== Prkab2 5'-AMP-activated protein kinase subunit beta-2 in Mus musculus ==

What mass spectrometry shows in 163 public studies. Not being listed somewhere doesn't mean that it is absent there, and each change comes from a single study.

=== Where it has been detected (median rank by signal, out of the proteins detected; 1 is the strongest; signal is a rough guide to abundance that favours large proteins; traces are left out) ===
muscle — no. 840 of 3500 (2 studies, 640 to 1000)
gastrocnemius muscle — no. 830 of 3100 (6 studies, 570 to 1500)
quadriceps muscle — no. 900 of 3100 (3 studies, 610 to 1400)
rectus femoris muscle — no. 880 of 2700 (1 study)
skeletal muscle — no. 1100 of 3300 (15 studies, middle half 880 to 1300)
tibialis anterior muscle — no. 1000 of 2000 (3 studies, 860 to 1600)
midbrain — no. 1600 of 5100 (1 study)
diaphragm — no. 1800 of 6100 (1 study)
lens fiber cells — no. 1200 of 2300 (1 study)
muscle-tendon junction — no. 1500 of 3400 (1 study)
lung fibroblasts — no. 2300 of 7100 (1 study)
triceps brachii muscle — no. 1200 of 2000 (1 study)
colon — no. 2400 of 7500 (3 studies, 1700 to 4800)
soleus muscle — no. 2000 of 4800 (5 studies, 1200 to 2700)
heart left ventricle — no. 2000 of 4200 (3 studies, 1800 to 2500)
heart — no. 2000 of 4300 (22 studies, middle half 1500 to 2300)
sciatic nerve — no. 2600 of 6400 (5 studies, 2000 to 4800)
podocytes — no. 2800 of 7400 (1 study)
peripheral nerve — no. 1800 of 2900 (1 study)
lens — no. 1900 of 3100 (2 studies, 1500 to 2200)
thoracic aorta — no. 3000 of 7900 (1 study)
left ventricle — no. 2500 of 4900 (4 studies, 2000 to 2700)
embryonic fibroblasts — no. 3500 of 8800 (3 studies, 220 to 3800)
spinal cord stem cell cultures — no. 3300 of 7700 (1 study)
thalamus — no. 3600 of 8800 (1 study)
dorsal root ganglion — no. 3400 of 7900 (3 studies, 2600 to 3400)
prefrontal cortex — no. 2900 of 5600 (2 studies, 2800 to 2900)
intestine — no. 3400 of 8000 (1 study)
right ventricle — no. 2800 of 4900 (3 studies, 1800 to 3300)
hippocampus — no. 3000 of 5400 (20 studies, middle half 2600 to 3800)
cardiac outflow tract — no. 3200 of 6200 (1 study)
tendon — no. 2500 of 3600 (1 study)
small intestine — no. 3400 of 6900 (1 study)
cortico-hippocampal neurons — no. 2600 of 3800 (1 study)
brain — no. 3300 of 6000 (22 studies, middle half 2700 to 3900)
striatum — no. 3200 of 5700 (7 studies, 1600 to 5000)
hippocampal neurons — no. 3700 of 7300 (2 studies)
left atrium — no. 3200 of 5300 (2 studies, 2900 to 3500)
primary neurons — no. 4200 of 9200 (1 study)
cortex — no. 2900 of 4200 (1 study)
pericytes — no. 3200 of 5000 (1 study)
hypothalamus — no. 3700 of 6700 (4 studies, 3300 to 4300)
corpus callosum — no. 3400 of 5100 (2 studies, 3000 to 3700)
right atrium — no. 3500 of 5500 (2 studies, 3200 to 3800)
nucleus accumbens — no. 3500 of 5400 (1 study)
kidney — no. 3800 of 6100 (2 studies, 2300 to 5300)
testis — no. 4800 of 9500 (2 studies, 4200 to 5400)
brown adipose tissue — no. 3800 of 6000 (2 studies, 3600 to 4000)
cerebral cortex — no. 4000 of 6600 (7 studies, 2400 to 4200)
cortical neurons — no. 4100 of 6500 (4 studies, 2800 to 4500)
pancreatic islets — no. 4800 of 8500 (2 studies, 4000 to 5500)
spleen — no. 4100 of 6100 (3 studies, 2000 to 4600)
forebrain — no. 4600 of 7600 (1 study)
round spermatids — no. 4500 of 7000 (1 study)
cerebellum — no. 4500 of 6900 (3 studies, 4200 to 4700)
glomeruli — no. 5300 of 9700 (1 study)
hippocampal graft (Homo sapiens with Mus musculus) — no. 4900 of 7600 (1 study)
visceral adipose tissue — no. 5400 of 8700 (1 study)
gonadal white adipocytes — no. 5100 of 7600 (1 study)
embryonic stem cells — no. 5000 of 7200 (1 study)
subcutaneous adipose tissue — no. 5500 of 8700 (1 study)
ovary — no. 5300 of 7900 (1 study)
kidney glomerulus — no. 5800 of 8800 (1 study)

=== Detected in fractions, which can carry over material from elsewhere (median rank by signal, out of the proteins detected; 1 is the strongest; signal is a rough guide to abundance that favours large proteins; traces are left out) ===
gastrocnemius muscle, soluble fraction — no. 530 of 4300 (1 study)
skeletal muscle, soluble fraction — no. 880 of 3100 (1 study)
cortical neuron neurites, neurites — no. 1200 of 4500 (1 study)
heart, membranes — no. 1400 of 4900 (1 study)

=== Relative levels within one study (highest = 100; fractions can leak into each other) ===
brain 100, kidney 23, liver 22
skeletal muscle 100, brain 29, heart 21, stomach 15, down to lung 8
sciatic nerve 100, dorsal spinal cord 50, dorsal root ganglion 44, paw skin 26

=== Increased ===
mouse EPP2 pancreatic cancer cells with doxycycline-induced Cas9 | Ctu1 knockout vs control, both with 50 nM rapamycin | 1.6x (n=5)
whole lenses of postnatal day 1 C57BL/6J mice vs whole lenses of embryonic day 15.5 C57BL/6J mice | postnatal day 1 vs embryonic day 15.5, wild type | 1.3x (n=3)

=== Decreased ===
gastrocnemius muscle of adult male mice | COX10 knockout vs wild type | 2x (n=3)
liver of male C57BL/6 mice | CCl4 vs olive oil control | 1.5x (n=3)
oocytes isolated from mouse ovaries | postnatal day 5 vs day 2 | 2x (n=6)
right ventricle of adult mice | high-fat diet, L-NAME and chronic hypoxia vs standard chow diet | 1.7x (n=4)
back skin of adult mice | imiquimod with vehicle gel vs vehicle gel only | 1.5x (n=6)

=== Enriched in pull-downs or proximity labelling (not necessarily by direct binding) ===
immunoprecipitates from lysed sciatic dorsal root ganglia of adult mice | AMPK-alpha pull-down vs normal IgG pull-down, after sham injury | 18x (n=2)
immunoprecipitates from lysed sciatic dorsal root ganglia of adult mice | AMPK-alpha pull-down vs normal IgG pull-down, after sciatic nerve axotomy | 30x (n=2)

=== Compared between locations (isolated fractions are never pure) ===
Mus musculus | cerebellum vs frontal cortex | 1.8x lower (n=8)
Mus musculus | kidney vs brain | 4.4x lower (n=2)
Mus musculus | liver vs brain | 4.7x lower (n=2)
soleus muscle of mice, dissected into parts | tendon vs central muscle | 2.9x lower (n=4)
soleus muscle of mice, dissected into parts | tendon vs muscle-tendon junction | 2.5x lower (n=4)

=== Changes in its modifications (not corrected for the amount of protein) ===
S107 phosphorylation (Q6PAM0): mouse 3T3-L1 adipocytes differentiated in culture | dexamethasone vs untreated, both insulin-stimulated | 3.1x higher (n=4)
S107 phosphorylation (Q6PAM0): mouse 3T3-L1 adipocytes differentiated in culture | dexamethasone vs untreated, both unstimulated | 4.1x higher (n=4)
S107 phosphorylation (Q6PAM0): quiescent primary lung fibroblasts from mice, grown to confluence in culture | 32 °C vs 37 °C, both in 350 mOsm/l medium | 1.6x lower (n=2)
S183 phosphorylation (Q6PAM0): left ventricle tissue of adult mice | enalapril and metoprolol vs saline, in sham-operated mice | 1.9x higher (n=6)
S38 phosphorylation (Q6PAM0): ULK1/ULK2 double knockout mouse embryonic fibroblasts | human ULK1 re-expression vs vector control, both starved in HBSS | 6.2x higher (n=5)
T39 phosphorylation (Q6PAM0): mouse 3T3-L1 adipocytes differentiated in culture | chronic insulin vs untreated, both insulin-stimulated | 1.5x higher (n=4)